# Sphingomyelin species in untreated human Jurkat T cells

Jurkat cells are a human CD4+ T-cell leukemia line widely used as a model for T-cell signalling and chemokine-directed migration. Lipids were extracted from untreated cells and analysed by reversed-phase liquid chromatography with high-resolution mass spectrometry in positive ion mode. The analysis targeted sphingomyelins, membrane phospholipids built on a sphingoid base that are enriched in the outer leaflet of the plasma membrane.

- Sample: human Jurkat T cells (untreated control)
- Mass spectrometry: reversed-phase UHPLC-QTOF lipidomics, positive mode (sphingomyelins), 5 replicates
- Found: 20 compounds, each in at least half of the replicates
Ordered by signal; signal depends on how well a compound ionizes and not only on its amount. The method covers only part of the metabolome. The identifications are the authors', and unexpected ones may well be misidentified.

- SM 18:1;O2/16:0
- SM 18:1;O2/24:1
- SM 18:0;O2/16:0
- SM 18:2;O2/16:0
- SM 18:1;O2/24:0
- SM 18:1;O2/22:0
- SM 18:1;O2/15:0
- SM 18:1;O2/14:0
- SM 18:2;O2/24:1
- SM 18:2;O2/18:0
- SM 18:1;O2/20:0
- SM 18:1;O2/18:0
- SM 18:1;O2/17:0
- SM 18:2;O2/22:0
- SM 18:0;O2/22:0
- SM 18:0;O2/24:0
- SM 18:0;O2/18:0
- SM 18:2;O2/20:0
- SM 18:0;O2/14:0
- SM 18:1;O2/16:0;O

SM 18:1;O2/16:0, built on the common sphingosine base with a palmitoyl chain, accounts for about half of the sphingomyelin signal, followed by the very-long-chain SM 18:1;O2/24:1. Species with a saturated sphinganine base (18:0;O2) or a sphingadiene base (18:2;O2) are minor.